**rplO (Large ribosomal subunit protein uL15), Flavobacterium johnsoniae**

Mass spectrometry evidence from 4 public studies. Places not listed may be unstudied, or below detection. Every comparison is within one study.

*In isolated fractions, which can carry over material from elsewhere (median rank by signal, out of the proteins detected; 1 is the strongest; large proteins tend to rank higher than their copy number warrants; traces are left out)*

- cultured cells, 50S ribosomal subunits  rank 10 of 80 (1 study)
- cultured cells, membranes  rank 57 of 1600 (1 study)
- cultured cells, culture medium  rank 330 of 1200 (1 study)
- cultured cells, outer membrane  rank 430 of 1800 (1 study)